Homo sapiens ABCD1, ATP-binding cassette sub-family D member 1 [P33897] (entries 1 to 221 of 443)

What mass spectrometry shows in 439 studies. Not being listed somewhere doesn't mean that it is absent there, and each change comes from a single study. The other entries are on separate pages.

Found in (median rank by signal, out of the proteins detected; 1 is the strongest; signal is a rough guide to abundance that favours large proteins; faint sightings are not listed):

* pancreatic stroma  rank 500 of 5300 (1 study)
* K029A cells  rank 760 of 6600 (1 study)
* jejunal enterocytes  rank 920 of 6200 (1 study)
* A375R cells  rank 910 of 5600 (1 study)
* PSN1 cells  rank 1200 of 8900 (1 study)
* cultured adipocytes  rank 1100 of 6000 (1 study)
* SK-MEL-28 cells  rank 1200 of 7000 (2 studies)
* HT-29 cells  rank 1500 of 9100 (3 studies, 680 to 4900)
* MDA-MB-435 cells  rank 740 of 2000 (1 study)
* liver spheroids  rank 1400 of 5900 (1 study)
* jejunal mucosa  rank 1500 of 6400 (1 study)
* microglia  rank 1600 of 7200 (1 study)
* granulosa cells  rank 1200 of 4000 (4 studies, 980 to 1700)
* testis  rank 1200 of 3900 (2 studies, 840 to 1500)
* valve interstitial cells  rank 1700 of 7600 (1 study)
* 451Lu cells  rank 1200 of 4000 (1 study)
* SK-MEL-239 cells  rank 1400 of 4700 (1 study)
* proximal tubular epithelial cells  rank 1600 of 6400 (1 study)
* exocrine pancreas parenchyma  rank 1600 of 5900 (1 study)
* C3A cells  rank 1200 of 3400 (1 study)
* melanoma  rank 1800 of 7300 (1 study)
* monocyte-derived macrophages  rank 1500 of 5000 (8 studies, middle half 1300 to 1800)
* hepatic stellate cells  rank 1900 of 6400 (1 study)
* macrophages  rank 1400 of 3600 (2 studies, 740 to 2100)
* HepAD38 cells  rank 1600 of 4400 (1 study)
* HCCLM3 cells  rank 1900 of 5800 (1 study)
* OV231 cells  rank 2100 of 7200 (1 study)
* THP-1 macrophages  rank 1900 of 5500 (7 studies, 1100 to 2900)
* adrenal gland  rank 2000 of 6300 (3 studies, 1400 to 2100)
* breast tumor  rank 1900 of 5400 (2 studies, 1000 to 2800)
* metastatic pancreatic ductal adenocarcinoma tumor  rank 2200 of 7000 (1 study)
* pleura  rank 2000 of 5500 (1 study)
* subcutaneous adipose tissue  rank 1700 of 3900 (1 study)
* MEL202 R625G-DEG cells  rank 2400 of 7900 (1 study)
* NCI-H1568 cells  rank 2300 of 7200 (1 study)
* glioblastoma stem cells  rank 1400 of 2500 (1 study)
* kidney tubules  rank 2000 of 5000 (1 study)
* LM3 cells  rank 2000 of 5300 (1 study)
* HepG2 cells  rank 2300 of 6700 (17 studies, middle half 2000 to 2900)
* mesenchymal stem cells  rank 2200 of 6300 (3 studies, 1700 to 5100)
* iPSC-derived macrophages  rank 1900 of 4500 (4 studies, 580 to 2300)
* SUIT-2.028 cells  rank 1200 of 1700 (1 study)
* NUGC-4 cells  rank 1400 of 2300 (1 study)
* monocytes  rank 1500 of 2800 (3 studies, 1400 to 2700)
* iPSC-derived microglia  rank 2400 of 6500 (3 studies, 1200 to 2600)
* WM239A cells  rank 2500 of 7200 (1 study)
* LNCaP cells  rank 2300 of 6000 (7 studies, 1500 to 3400)
* appendix  rank 1300 of 2000 (1 study)
* pancreatic cancer cells  rank 2400 of 6300 (3 studies, 1900 to 4000)
* THP-1 cells  rank 2100 of 5000 (12 studies, middle half 1700 to 3000)
* astrocytes  rank 2300 of 5600 (1 study)
* placental villi (Homo sapiens with Zika virus)  rank 1700 of 3200 (1 study)
* myotubes  rank 1500 of 2500 (1 study)
* mature monocyte-derived dendritic cells (Homo sapiens with human herpesvirus 2)  rank 1900 of 3800 (1 study)
* kidney tubular epithelial cells  rank 3000 of 9200 (1 study)
* SNU-C5 cells (Homo sapiens with Escherichia coli)  rank 3000 of 9100 (1 study)
* monocytes (Homo sapiens with Zika virus)  rank 1700 of 2800 (1 study)
* SK-MEL-2 cells  rank 2500 of 6600 (1 study)
* BT-20 cells  rank 2500 of 6000 (2 studies, 2200 to 2700)
* placental villi  rank 1800 of 3200 (1 study)
* head and neck squamous cell carcinoma tumor  rank 3000 of 9200 (1 study)
* ileum  rank 1900 of 3500 (1 study)
* THP-1 macrophages (Homo sapiens with Vaccinia virus)  rank 2700 of 7200 (1 study)
* hepatocytes  rank 2300 of 5200 (2 studies, 2000 to 2600)
* NB4 cells  rank 2000 of 3800 (1 study)
* pericytes  rank 2600 of 6500 (1 study)
* NCI-H660 cells  rank 3200 of 9500 (1 study)
* SNU-C5 cells  rank 2900 of 8000 (1 study)
* NT2-D1 cells  rank 2300 of 4800 (1 study)
* THP-1 cells (Homo sapiens with Mycobacterium marinum)  rank 1800 of 3100 (1 study)
* Huh7 cells (Homo sapiens with MERS coronavirus)  rank 2700 of 6900 (1 study)
* fibroblasts (Homo sapiens with Human betaherpesvirus 5)  rank 2700 of 6900 (1 study)
* astrocytes (Homo sapiens with Severe acute respiratory syndrome coronavirus 2)  rank 2500 of 5600 (1 study)
* astrocytes (Homo sapiens with Human immunodeficiency virus 1 with Severe acute respiratory syndrome coronavirus 2)  rank 2500 of 5600 (1 study)
* iPSC-derived astrocytes  rank 2800 of 6800 (4 studies, 250 to 3200)
* NCI-H929 cells  rank 3100 of 8500 (1 study)
* UPMM3 cells  rank 1900 of 3200 (1 study)
* SNU-387 cells  rank 2700 of 6300 (2 studies, 2400 to 3100)
* UPMM2 cells  rank 1900 of 3000 (1 study)
* SaOS-2 cells  rank 2900 of 7000 (1 study)
* MV4-11 cells  rank 2800 of 6700 (5 studies, 1700 to 3400)
* intermediate monocytes  rank 2200 of 4100 (1 study)
* mature monocyte-derived dendritic cells  rank 2200 of 3800 (1 study)
* fibroblasts  rank 2900 of 6800 (1 study)
* UPMD2 cells  rank 2000 of 3200 (1 study)
* iPSC-derived endothelial cells  rank 2900 of 6700 (1 study)
* skeletal muscle myotubes  rank 2100 of 3300 (1 study)
* mature monocyte-derived dendritic cells (Homo sapiens with human herpesvirus 1)  rank 2200 of 3800 (1 study)
* Hs 766T cells  rank 1900 of 2700 (1 study)
* adipocytes  rank 2200 of 3700 (2 studies, 2100 to 2300)
* OCI-AML3 cells  rank 2600 of 5200 (2 studies, 1600 to 3600)
* articular chondrocytes  rank 3100 of 7200 (1 study)
* cancer cell lines  rank 3100 of 7300 (1 study)
* monocyte-derived mature dendritic cells (Homo sapiens with Human alphaherpesvirus 2)  rank 2300 of 3900 (1 study)
* blood platelets  rank 2400 of 4100 (1 study)
* KGN cells  rank 2500 of 4600 (2 studies, 2400 to 2700)
* GAMG cells  rank 3100 of 7000 (2 studies, 2600 to 3700)
* umbilical vein endothelial cells  rank 2900 of 5900 (2 studies, 2500 to 3300)
* HL-60 cells  rank 2900 of 5700 (3 studies, 2800 to 3300)
* bone marrow mesenchymal stem cells  rank 2400 of 4000 (1 study)
* SW480 and SW620 cells  rank 2300 of 3700 (1 study)
* SU.86.86 cells  rank 3400 of 7900 (1 study)
* U937 cells  rank 2900 of 5800 (5 studies, 1900 to 3400)
* RKO cells  rank 3200 of 7000 (5 studies, 2100 to 4500)
* A375 cells  rank 3000 of 6000 (7 studies, 860 to 5300)
* MRC-5 cells  rank 3000 of 5900 (1 study)
* SW480 cells  rank 3300 of 7400 (6 studies, 2000 to 4000)
* blood neutrophils  rank 2400 of 4000 (1 study)
* MelJuSo cells  rank 3200 of 6700 (1 study)
* coronary artery smooth muscle cells  rank 2500 of 4000 (1 study)
* PC-3 cells  rank 3300 of 7200 (6 studies, 3000 to 3900)
* pericytes (Homo sapiens with Human immunodeficiency virus 1 with Severe acute respiratory syndrome coronavirus 2)  rank 3200 of 6500 (1 study)
* iPSC-derived cortical neurons  rank 2700 of 4600 (1 study)
* induced hepatocytes  rank 3000 of 5900 (1 study)
* monocyte-derived mature dendritic cells  rank 2400 of 3900 (1 study)
* 22Rv1 cells  rank 3100 of 6200 (2 studies, 2100 to 4100)
* HPAF-II cells  rank 2800 of 4900 (1 study)
* liver  rank 2800 of 4900 (7 studies, 2100 to 4000)
* Panc-1 cells  rank 3200 of 6600 (5 studies, 3000 to 4000)
* renal proximal tubular epithelial cells (Homo sapiens with BK polyomavirus)  rank 3200 of 6400 (1 study)
* pericytes (Homo sapiens with Severe acute respiratory syndrome coronavirus 2)  rank 3200 of 6500 (1 study)
* renal proximal tubular epithelial cells  rank 3200 of 6400 (1 study)
* U1 cells (Homo sapiens with Human immunodeficiency virus 1)  rank 3200 of 6400 (1 study)
* MRC-5 cells (Homo sapiens with Simian adenovirus Y25 with Severe acute respiratory syndrome coronavirus 2)  rank 3100 of 5900 (1 study)
* blood outgrowth endothelial cells  rank 3700 of 8300 (1 study)
* Huh7 cells  rank 3500 of 7300 (8 studies, middle half 3300 to 4200)
* HFFF2 cells  rank 3400 of 6700 (1 study)
* HEK293T cells  rank 3200 of 6100 (8 studies, middle half 2700 to 4600)
* monocyte-derived mature dendritic cells (Homo sapiens with Human alphaherpesvirus 1)  rank 2600 of 3900 (1 study)
* anterior lens capsule  rank 3000 of 5500 (1 study)
* PEO1 cells  rank 3300 of 6300 (1 study)
* SK-BR-3 cells  rank 3100 of 5600 (1 study)
* mesangial cells  rank 3400 of 6800 (1 study)
* BT-549 cells  rank 3600 of 7500 (1 study)
* foreskin fibroblasts  rank 3600 of 7200 (1 study)
* OE33 cells  rank 2900 of 4600 (2 studies, 2200 to 3500)
* Kasumi-1 cells  rank 2800 of 4500 (2 studies, 1800 to 3800)
* LNCaP AI cells  rank 3500 of 6700 (1 study)
* oral squamous cell carcinoma  rank 2900 of 4600 (1 study)
* SW620 cells  rank 3600 of 7200 (2 studies, 3200 to 4000)
* iPSC-derived neurons  rank 3700 of 7500 (2 studies, 3400 to 4000)
* Huh7 cells (Homo sapiens with Severe acute respiratory syndrome coronavirus 2)  rank 2800 of 4200 (1 study)
* MEG-01 cells  rank 3700 of 7300 (2 studies, 3100 to 4300)
* AML cells  rank 3500 of 6300 (2 studies, 3000 to 3900)
* 2-cell embryo  rank 3400 of 6100 (1 study)
* peripheral blood AML blasts  rank 3200 of 5500 (1 study)
* THP-1 cells (Homo sapiens with Semliki Forest virus)  rank 3100 of 4900 (1 study)
* Merkel cell carcinoma xenograft tumor (Homo sapiens with Mus musculus)  rank 4600 of 11000 (1 study)
* dermal fibroblasts  rank 3500 of 6200 (4 studies, 2000 to 4100)
* kidney  rank 3000 of 4600 (2 studies, 2000 to 4100)
* cardiac organoids  rank 3200 of 5000 (2 studies, 1900 to 4400)
* ARPE-19 cells  rank 4100 of 8300 (1 study)
* MIA PaCa-2 cells  rank 3500 of 5900 (2 studies, 3400 to 3500)
* OCI-AML2 cells  rank 3300 of 5200 (2 studies, 3000 to 3500)
* lung tumor  rank 3700 of 6600 (3 studies, 3200 to 4000)
* KBM-7 cells  rank 3900 of 7500 (1 study)
* Huh7 cells (Homo sapiens with SARS coronavirus)  rank 3700 of 6500 (1 study)
* pancreatic tumor  rank 4000 of 7600 (1 study)
* VL-17A cells  rank 3600 of 6100 (1 study)
* iPSC-derived cardioids  rank 3100 of 4600 (1 study)
* intestinal organoid monolayers (Homo sapiens with microbial community)  rank 3700 of 6300 (1 study)
* OCI-AML5 cells  rank 3500 of 5900 (1 study)
* tumor  rank 3600 of 6200 (1 study)
* Calu-3 cells  rank 4000 of 7400 (2 studies, 3600 to 4400)
* SK-OV-3 cells  rank 3200 of 4800 (1 study)
* peripheral blood leukemia cells  rank 3500 of 5600 (3 studies, 3300 to 3900)
* hESC-derived organoids  rank 4000 of 7200 (1 study)
* bronchoalveolar lavage fluid  rank 3200 of 4600 (1 study)
* bile duct  rank 3200 of 4600 (1 study)
* trophoblast stem cells  rank 3400 of 5200 (2 studies, 2700 to 4100)
* liver metastasis  rank 4000 of 7000 (1 study)
* MDA-MB-468 cells  rank 4400 of 8800 (2 studies, 4200 to 4600)
* LGG275 astrocytoma cells  rank 3500 of 5300 (1 study)
* HFFF2 cells (Homo sapiens with Human betaherpesvirus 5)  rank 3900 of 6800 (1 study)
* HFFF-TERT fibroblasts (Homo sapiens with Vaccinia virus)  rank 4100 of 7200 (1 study)
* liver endothelial cells  rank 4400 of 8400 (1 study)
* bone marrow mesenchymal stromal cells  rank 3700 of 5800 (1 study)
* cardiac endothelial cells  rank 4400 of 8400 (1 study)
* SKM-1 cells  rank 3800 of 6000 (1 study)
* peripheral blood mononuclear cells  rank 3800 of 6100 (4 studies, 3400 to 4300)
* lung endothelial cells  rank 4500 of 8500 (1 study)
* HFFF-TERT fibroblasts  rank 4100 of 7000 (1 study)
* skin fibroblasts  rank 4200 of 7300 (2 studies, 2900 to 5500)
* prostate cancer cells  rank 4500 of 8400 (2 studies, 4300 to 4700)
* MDA-MB-231 cells  rank 4200 of 7300 (8 studies, middle half 3500 to 4900)
* Ishikawa cells  rank 4100 of 6800 (1 study)
* ovarian tumor  rank 4500 of 8100 (2 studies, 3600 to 5300)
* prostate cancer organoids  rank 4200 of 7100 (1 study)
* iPSC-derived neural cells  rank 4500 of 8300 (1 study)
* MCF7 and T47D cells  rank 4300 of 7400 (1 study)
* glioblastoma cells  rank 4700 of 8700 (2 studies, 4600 to 4700)
* HAP1 cells  rank 4500 of 8100 (4 studies, 3800 to 5300)
* PLB-985 cells  rank 3900 of 5900 (1 study)
* CD4+ T cells  rank 4400 of 7700 (2 studies, 3700 to 5100)
* HFFF-TERT fibroblasts (Homo sapiens with Human betaherpesvirus 5)  rank 4000 of 6200 (1 study)
* germinal vesicle oocytes  rank 3900 of 6000 (1 study)
* A-498 cells  rank 4400 of 7400 (1 study)
* kidney endothelial cells  rank 4700 of 8500 (1 study)
* mammary xenograft tumor (Homo sapiens with Mus musculus)  rank 4600 of 8100 (1 study)
* patient-derived tumoroids  rank 4100 of 6600 (1 study)
* lung  rank 5000 of 9800 (2 studies, 4100 to 6000)
* midbrain organoids  rank 4000 of 6300 (1 study)
* iPSC-derived cardiomyocytes  rank 4100 of 6500 (3 studies, 3100 to 4400)
* K562 cells  rank 4500 of 7900 (4 studies, 2900 to 5500)
* MCF-7 cells  rank 4500 of 7800 (7 studies, 1900 to 4700)
* aortic endothelial cells  rank 4700 of 8600 (1 study)
* endothelial colony forming cells  rank 4700 of 8300 (1 study)
* ML-2 cells  rank 3900 of 5800 (1 study)
* TT cells  rank 4600 of 8100 (1 study)
* Hs 578T cells  rank 3900 of 5800 (1 study)
* KG-1 cells  rank 4000 of 6000 (1 study)
* colorectal tumor  rank 4700 of 8000 (2 studies, 3800 to 5500)
* cultured cancer cells  rank 4700 of 8300 (1 study)
* placenta barrier model  rank 4400 of 7000 (1 study)
* breast  rank 4200 of 6600 (2 studies, 3500 to 4900)
* SW1990 cells  rank 4400 of 7000 (1 study)
* cholangiocytes  rank 4600 of 7500 (1 study)
* SH-SY5Y cells  rank 4700 of 8000 (8 studies, middle half 4500 to 5100)
* SET-2 cells  rank 4100 of 5900 (1 study)
* embryonic stem cells  rank 5000 of 9000 (1 study)
* jejunal enteroids  rank 4400 of 6700 (1 study)